## Abcf2 – Uncharacterized protein, Cavia porcellus [H0VC81]

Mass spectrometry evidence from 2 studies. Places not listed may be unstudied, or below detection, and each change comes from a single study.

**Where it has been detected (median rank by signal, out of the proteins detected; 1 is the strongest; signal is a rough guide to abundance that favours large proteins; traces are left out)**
- retina  rank 2800 of 6600 (1 study)
- sclera  rank 3400 of 6100 (1 study)
- choroid  rank 3500 of 6700 (1 study)

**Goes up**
- aortic constriction plus isoproterenol heart failure vs sham control, in left ventricle free wall of guinea pig hearts: 1.4-fold (n=4)